# Gallus gallus ZNF346 – Uncharacterized protein

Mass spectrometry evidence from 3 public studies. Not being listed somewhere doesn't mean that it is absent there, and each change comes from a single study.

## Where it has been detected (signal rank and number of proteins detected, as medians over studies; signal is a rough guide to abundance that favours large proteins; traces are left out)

midbrain; #3400 of 5800 (1 study)
brain; #3600 of 6300 (1 study)
DT40 cells; #4100 of 6100 (1 study)